Proteins of the detergent-extracted membrane fraction of Prevotella intermedia ATCC 25611 [1-302 of 1209]

Prevotella intermedia is an anaerobic, Gram-negative oral bacterium of the Bacteroidota phylum that is linked to periodontitis. Like its relatives, it carries a general O-glycosylation system and a type IX secretion system (T9SS) that exports surface proteins. Here, broken cells were spun at high speed to collect the total membranes. These were treated with the mild detergent Triton X-100, and the solubilized material was kept as a fraction meant to enrich inner-membrane proteins.

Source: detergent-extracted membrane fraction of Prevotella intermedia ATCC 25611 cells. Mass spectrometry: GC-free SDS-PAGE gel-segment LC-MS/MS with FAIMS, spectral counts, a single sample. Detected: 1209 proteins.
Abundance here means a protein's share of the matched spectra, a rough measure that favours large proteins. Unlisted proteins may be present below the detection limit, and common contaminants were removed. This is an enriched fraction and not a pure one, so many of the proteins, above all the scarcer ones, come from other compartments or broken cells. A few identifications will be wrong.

rank	gene	protein_name	amount (ppm)
1	CTI16_00765	Peptidase M16	13000
2	CLI71_03805	Uncharacterized protein	13000
3	PI172_0079	Outer membrane lipoprotein Omp28	13000
4	CTI16_09925	Band 7 protein	12000
5	D2S45_04980	Peptidylprolyl isomerase	12000
6	sdhA	succinate dehydrogenase	12000
7	CTM50_02420	Peptidase M16	11000
8	CTM50_00230	Hemin-binding protein	11000
9	PIOMA14_I_0895	Peptidase M6-like domain-containing protein	10000
10	CTM50_11115	DUF4595 domain-containing protein	8900
11	CUB97_06180	SusC/RagA family protein	8800
12	CTM58_08600	Peptidase	7800
13	CLI71_07610	MotA/TolQ/ExbB proton channel family protein	7800
14	CTM46_08075	Uncharacterized protein	7200
15	CTM46_02490	Uncharacterized protein	7200
16	CLI71_11610	Aminopeptidase	6800
17	CTM62_08560	Alpha-2-macroglobulin	6600
18	CUC04_08075	Tricorn protease homolog	6400
19	CTM46_04550	Thiol:disulfide interchange protein	6400
20	CTI18_04635	4-alpha-glucanotransferase	6000
21	CTM53_02850	Hydrophobe/amphiphile efflux-1 family RND transporter	5900
22	CUC04_04955	BACON domain-containing protein	5900
23	PI172_0768	Probable RND efflux membrane fusion protein	5800
24	CTM59_04555	Type IX secretion system protein PorV domain-containing protein	5700
25	CUB97_04805	Fibronectin type-III domain-containing protein	5700
26	CTM59_08035	S9 family peptidase	5600
27	CLI71_01825	Uncharacterized protein	5500
28	secD	Multifunctional fusion protein	5500
29	CUB97_06970	Lipocalin-like domain-containing protein	5500
30	CTM46_02565	Uncharacterized protein	5400
31	CUC04_08065	Fibronectin type-III domain-containing protein	5300
32	CTM62_08305	YfhO family protein	5200
33	PI172_0346	Uncharacterized protein	5000
34	CTI16_02160	Lipoprotein	4900
35	CUB97_06185	RagB/SusD family nutrient uptake outer membrane protein	4900
36	CTI16_06425	Thioredoxin	4800
37	CUB97_04875	Peptidase M13	4700
38	CUB97_03760	Outer membrane protein beta-barrel domain-containing protein	4700
39	groL	Chaperonin GroEL	4700
40	CUB97_03070	Glutamate dehydrogenase	4600
41	CTI18_08810	Cell envelope biogenesis protein OmpA	4600
42	CTM59_04130	Peptidase	4600
43	CTM58_06675	Hydrolase	4600
44	D2S45_12470	Lipoprotein	4600
45	PIOMA14_I_1763	Zinc metalloprotease	4500
46	CUC04_01265	Cell surface protein	4400
47	secY	Protein translocase subunit SecY	4400
48	CUC04_04770	Tetratricopeptide repeat protein	4200
49	D2S45_09350	T9SS C-terminal target domain-containing protein	4100
50	PI172_2360	TPR domain protein	4100
51	serC	Phosphoserine aminotransferase	4000
52	pin0048	Interpain A	4000
53	PI172_1995	Dipeptidyl-peptidase	4000
54	dpp-IV	Dipeptidyl peptidase IV	3800
55	CTM53_00270	Hemin receptor	3800
56	CTM46_03995	Uncharacterized protein	3800
57	CLI71_05220	DUF2723 domain-containing protein	3700
58	CTI18_06325	non-specific protein-tyrosine kinase	3600
59	CUB97_05915	Uncharacterized protein	3600
60	CTM58_05465	Aminopeptidase	3600
61	gap	Glyceraldehyde-3-phosphate dehydrogenase	3500
62	CUB97_02415	50S ribosomal protein L7/L12	3500
63	CTM62_03400	DUF4595 domain-containing protein	3400
64	CLI71_10380	Peptidase S9	3400
65	PI172_0892	Protease IV	3400
66	PIOMA14_I_1839	BACON domain-containing protein	3400
67	CTI18_11465	Dipeptidase	3400
68	yidC	Membrane protein insertase YidC	3400
69	CLI71_03595	Cell envelope biogenesis protein OmpA	3400
70	sov	Por secretion system protein sov/gliding motility protein SprA	3200
71	CTM62_00380	Transglycosylase	3100
72	CTM62_08460	Peptidase M16	3000
73	CTM62_08625	Protein QmcA	3000
74	PIOMA14_II_0076	Cytosol non-specific dipeptidase	2900
75	hutU	Urocanate hydratase	2900
76	pckA	Phosphoenolpyruvate carboxykinase (ATP)	2900
77	D2S45_09485	TonB-dependent receptor	2800
78	CLI71_12025	BspA family leucine-rich repeat surface protein	2800
79	tpiA	Triosephosphate isomerase	2800
80	CLI71_03305	Copper resistance protein NlpE	2800
81	CUB97_09575	Aerotolerance regulator BatD	2800
82	CTM50_09990	Gliding motility protein GldM	2800
83	CTM46_00960	Uncharacterized protein	2600
84	PI172_0872	Histidine ammonia-lyase	2600
85	CTM53_06745	Secretion protein	2600
86	CTI18_04220	OmpA family protein	2500
87	PIOMA14_I_0250	50S ribosomal protein L7/L12	2500
88	CUB97_08005	Uncharacterized protein	2500
89	CTI16_09710	Adhesin	2500
90	CTM58_05505	DUF2179 domain-containing protein	2500
91	CTM46_01850	Por secretion system protein	2500
92	kbl	2-amino-3-ketobutyrate coenzyme A ligase	2400
93	nucA	Nuclease	2400
94	CTM59_03805	Deoxyribonuclease HsdR	2400
95	CTM46_04295	Biopolymer transporter ExbD	2400
96	CTI18_07085	Adhesin	2300
97	CTM62_06570	Uncharacterized protein	2300
98	CTM50_06660	Peptidylprolyl isomerase	2200
99	CTM50_04250	Peptidase	2200
100	CTM53_07475	DNA mismatch repair protein MutS	2200
101	CLI71_10530	Alpha-glucan phosphorylase	2200
102	PIOMA14_II_0121	Por secretion system protein	2200
103	CTM59_10840	Phage tail protein	2200
104	CTM46_07420	Uncharacterized protein	2200
105	PIOMA14_I_0864	Uncharacterized protein	2200
106	CTM62_04450	Uncharacterized protein	2200
107	PI172_2458	Formate acetyltransferase	2200
108	CTI16_11090	Dipeptidyl carboxypeptidase	2100
109	CLI71_07215	LemA family protein	2100
110	CTM62_02565	Peptidase M6	2100
111	CTM46_04135	Cytosol non-specific dipeptidase	2100
112	CTI16_01820	Magnesium transporter CorA	2100
113	tuf	Elongation factor Tu	2100
114	PIOMA14_II_0074	Uncharacterized protein	2000
115	CTM53_04835	DUF4840 domain-containing protein	2000
116	CLI71_04050	Peptidyl-prolyl cis-trans isomerase	2000
117	CTM62_09230	Peptidase	2000
118	CTM46_01495	Uncharacterized protein	2000
119	D2S45_01665	Hemin-binding protein	2000
120	CTM58_08180	Succinate dehydrogenase	2000
121	CTI18_07525	Peptidase M13	2000
122	CTM58_03150	OmpA-like domain-containing protein	1900
123	CLI71_03620	Peptidylprolyl isomerase	1900
124	atpD	ATP synthase subunit beta	1900
125	CTI16_00460	Hemin-binding protein	1900
126	atpE	ATP synthase subunit c	1900
127	CTM62_12010	DUF4348 domain-containing protein	1800
128	glyA	Serine hydroxymethyltransferase	1800
129	PIOMA14_II_0073	Penicillin-binding protein 1A	1800
130	CUC04_06620	Peroxiredoxin	1800
131	CUC04_01960	Hemin-binding protein	1800
132	D2S45_04250	Phosphate-binding protein	1800
133	PIOMA14_I_1062	Outer membrane protein beta-barrel domain-containing protein	1800
134	CTM59_03910	Energy transducer TonB	1800
135	CTM62_05090	Dipeptidase	1700
136	D2S45_02265	Leucine rich repeat protein	1700
137	PIOMA14_I_0526	SPOR domain-containing protein	1700
138	PIOMA14_I_1925	M20/M25/M40 family peptidase	1700
139	CTM46_00595	Uncharacterized protein	1700
140	PIOMA14_II_0668	FtsK/SpoIIIE family cell division protein	1700
141	CUB97_11690	Uncharacterized protein	1600
142	CTM50_01905	DUF4270 domain-containing protein	1600
143	CLI71_05810	Uncharacterized protein	1600
144	ileS	Isoleucine--tRNA ligase	1600
145	CUB97_09870	DUF4827 domain-containing protein	1600
146	CTI16_10335	TonB-dependent receptor	1600
147	dnaK	Chaperone protein DnaK	1600
148	CTM53_12070	Carboxypeptidase-like regulatory domain-containing protein	1600
149	PI172_0829	Oligopeptide transporter, OPT family	1600
150	pgk	Phosphoglycerate kinase	1600
151	CTM50_02715	Bacterial surface antigen (D15) domain-containing protein	1600
152	sucC	Succinate--CoA ligase	1500
153	CUC04_06545	Signal peptidase I	1500
154	CTM46_05330	Lysosomal dipeptide transporter MFSD1	1500
155	CTI18_03575	Uncharacterized protein	1500
156	eno	Enolase	1500
157	PIOMA14_I_0635	TonB-dependent receptor	1500
158	PI172_0874	Formimidoyltransferase-cyclodeaminase	1500
159	PIOMA14_II_0674	GLPGLI family protein	1500
160	CTM59_04560	Por secretion system protein	1500
161	PI172_0149	UPF0597 protein PI172_0149	1500
162	CTM62_06575	Lipocalin-like domain-containing protein	1400
163	PI172_0082	Exo-alpha-sialidase	1400
164	PI172_2178	prolyl oligopeptidase	1400
165	PIOMA14_I_0514	Outer membrane protein beta-barrel domain-containing protein	1400
166	ahpC	Alkyl hydroperoxide reductase C	1400
167	CLI71_07650	Leucine rich repeat protein	1400
168	CTM50_06350	Biopolymer transporter ExbD	1400
169	CTM50_09710	Leucine rich repeat protein	1400
170	CTM53_05810	Na+/Pi-cotransporter	1400
171	CTM46_05600	MFS transporter	1400
172	CLI71_00370	Phospholipase	1400
173	D2S45_06765	Aspartate ammonia-lyase	1400
174	CUB97_04470	Outer membrane protein assembly factor BamA	1400
175	CTM50_06560	Peptidase	1400
176	CTM46_08315	Bifunctional metallophosphatase/5'-nucleotidase	1300
177	CTM59_04535	Secretion protein	1300
178	CTM46_03625	Alpha-glucosidase	1300
179	CTM46_10870	Alkaline phosphatase family protein	1300
180	CTI16_06255	Polyprenol monophosphomannose synthase	1300
181	D2S45_02260	T9SS C-terminal target domain-containing protein	1300
182	CLI71_05355	Multidrug transporter	1300
183	CLI71_09120	Long-chain fatty acid--CoA ligase	1300
184	CTM46_07795	Peptidase S41	1300
185	CTM62_11920	Phosphoglucomutase	1300
186	CTM50_11800	Chitobiase	1300
187	CTI16_06745	Enoyl-[acyl-carrier-protein] reductase	1300
188	PIOMA14_II_0077	Outer membrane protein beta-barrel domain-containing protein	1300
189	PIOMA14_I_0832	Fe/B12 periplasmic-binding domain-containing protein	1300
190	CTM58_09440	L-asparaginase 2	1200
191	CUB97_01420	Hemin-binding protein	1200
192	CUC04_11210	Uncharacterized protein	1200
193	nqrB	Na(+)-translocating NADH-quinone reductase subunit B	1200
194	CTI18_04615	Lipocalin-like domain-containing protein	1200
195	CTI18_07465	DNA-binding response regulator	1200
196	PI172_2323	Cell envelope biogenesis protein LolA	1200
197	msrB	Multifunctional fusion protein	1200
198	CTM62_11225	Putative carbohydrate metabolism domain-containing protein	1200
199	gyrA	DNA gyrase subunit A	1200
200	CLI71_05290	Phosphatidylserine decarboxylase	1200
201	CTI16_09670	Outer membrane protein beta-barrel domain-containing protein	1200
202	PIOMA14_II_0413	Peptidase	1200
203	CUC04_06595	Peptidase S41	1200
204	tsf	Elongation factor Ts	1200
205	PIOMA14_I_1254	ABC transporter ATP-binding protein	1200
206	CTI18_00040	DUF1015 domain-containing protein	1200
207	CTM62_12030	Peptidase S41	1200
208	fusA	Elongation factor G	1200
209	CUB97_01850	Gliding motility protein GldB	1200
210	PI172_1557	Transport protein	1200
211	CUB97_02120	Lipid kinase	1100
212	CLI71_10720	3-phosphoglycerate dehydrogenase	1100
213	nifJ	Pyruvate:ferredoxin (Flavodoxin) oxidoreductase	1100
214	D2S45_08775	Peptidase	1100
215	PIOMA14_I_1926	Leucine rich repeat protein	1100
216	CLI71_02065	Fimbrillin family protein	1100
217	CUB97_03585	Uncharacterized protein	1100
218	CLI71_09415	TlpA family protein disulfide reductase	1100
219	CUC04_05475	SusC/RagA family protein	1100
220	CUB97_06975	Lipocalin-like domain-containing protein	1100
221	rny	Ribonuclease Y	1100
222	CTI18_09965	Uncharacterized protein	1100
223	CUB97_09355	Uncharacterized protein	1100
224	PIOMA14_I_0682	DUF4230 domain-containing protein	1100
225	pfp	Pyrophosphate--fructose 6-phosphate 1-phosphotransferase	1100
226	CTI16_05015	DNA-binding protein	1100
227	CTI18_08645	alpha-L-fucosidase	1100
228	PIOMA14_I_0886	DUF4595 domain-containing protein	1100
229	CUC04_06505	Cell surface protein	1100
230	PI172_1292	Transglutaminase-like domain-containing protein	1100
231	CTI18_02245	Rhomboid family intramembrane serine protease	1100
232	PIOMA14_I_0639	Hemin receptor	1100
233	CTM46_07160	TonB-dependent receptor	1100
234	CUB97_11190	Serine protease	1100
235	PI172_1515	Uncharacterized protein	1100
236	PI172_1736	Lipoprotein	1100
237	PIOMA14_I_1541	Outer membrane protein beta-barrel domain-containing protein	1100
238	CUC04_00195	Uncharacterized protein	1100
239	CLI71_09280	Cell envelope biogenesis protein OmpA	1100
240	fabD	Malonyl CoA-acyl carrier protein transacylase	1000
241	CLI71_01870	DUF4252 domain-containing protein	1000
242	pgi	Glucose-6-phosphate isomerase	1000
243	CUB97_09805	OmpA-like domain-containing protein	990
244	CLI71_03010	Glutamine--tRNA ligase	990
245	PI172_1019	Xaa-Pro aminopeptidase	990
246	PI172_1507	Elongation factor G	990
247	D2S45_01430	LysM peptidoglycan-binding domain-containing protein	990
248	CTM53_06405	SIMPL domain-containing protein	970
249	bamD	Outer membrane lipoprotein with TPR domain	970
250	CTI16_07510	Gliding motility protein GldL	970
251	D2S45_07125	Uncharacterized protein	970
252	CTM53_01615	Glycosyl hydrolase-like 10 domain-containing protein	970
253	topA	DNA topoisomerase 1	950
254	CTM50_06915	Lipocalin-like domain-containing protein	950
255	CTI18_11330	Peptidase	950
256	CTM50_07110	Cytochrome C biogenesis protein	940
257	CTM50_11885	Lipopolysaccharide-assembly	940
258	PI172_2158	Outer membrane protein H	940
259	mraY	Phospho-N-acetylmuramoyl-pentapeptide-transferase	940
260	CTM46_00735	Gliding motility protein GldN	940
261	pepT	Peptidase T	920
262	lpdA	Dihydrolipoyl dehydrogenase	910
263	CTM62_04430	Gliding motility-associated lipoprotein GldK	910
264	PIOMA14_I_1167	TPR domain protein	910
265	CUC04_05480	RagB/SusD family nutrient uptake outer membrane protein	890
266	CUB97_02890	YbbR-like domain-containing protein	890
267	nqrF	Na(+)-translocating NADH-quinone reductase subunit F	890
268	CLI71_06360	Lipocalin-like domain-containing protein	890
269	CTM58_00990	BspA family leucine-rich repeat surface protein	890
270	PI172_0181	SbsA Ig-like domain-containing protein	890
271	CUB97_11720	Halomucin	890
272	D2S45_08485	Uncharacterized protein	870
273	CTM58_00895	Acyl-ACP--UDP-N-acetylglucosamine O-acyltransferase	870
274	CTI16_06510	DUF4595 domain-containing protein	870
275	PI172_1645	Nucleotidase	870
276	CTI18_05610	PorT family protein	870
277	CLI71_04715	AraC family transcriptional regulator	860
278	CTI16_01185	SusE outer membrane protein domain-containing protein	860
279	CTI18_00115	Adhesin	860
280	CTM50_05655	Uncharacterized protein	860
281	CLI71_03925	DUF4876 domain-containing protein	860
282	ftsH	ATP-dependent zinc metalloprotease FtsH	860
283	CTM50_10630	Sialate O-acetylesterase domain-containing protein	840
284	CTM58_03635	Zinc ribbon domain-containing protein	840
285	CTM58_13365	Cytochrome ubiquinol oxidase subunit I	840
286	CLI71_00680	FprA family A-type flavoprotein	840
287	PIOMA14_I_1322	Threonine/serine exporter-like N-terminal domain-containing protein	840
288	rpoA	DNA-directed RNA polymerase subunit alpha	840
289	CUB97_03210	Saccharopine dehydrogenase	840
290	D2S45_05410	DUF3108 domain-containing protein	840
291	CLI71_01320	DUF2975 domain-containing protein	830
292	CTI16_11845	Long-chain fatty acid--CoA ligase	830
293	PIOMA14_I_0683	DUF4230 domain-containing protein	830
294	PIOMA14_I_1383	DUF2179 domain-containing protein	830
295	CTM46_00215	PorT family protein	830
296	CTM62_05175	Sulfatase	830
297	CTM53_08895	DUF4105 domain-containing protein	810
298	PIOMA14_I_0379	Fimbrillin family protein	810
299	CTM58_10075	Chaperone protein HtpG	810
300	CTM62_08170	Uncharacterized protein	810
301	atpB	ATP synthase subunit a	810
302	CTM59_06130	Succinate dehydrogenase/fumarate reductase cytochrome b subunit	790

Inner-membrane machinery ranks high, including succinate dehydrogenase, the SecY and SecD translocation components, a band 7 protein, an ExbB/TolQ-type proton channel and RND efflux components. Outer-membrane and periplasmic proteins are also abundant, such as SusC/RagA- and SusD-type nutrient uptake proteins, Omp28, OmpA and several periplasmic peptidases. Triton X-100 extraction therefore gives an envelope mixture rather than a pure inner membrane.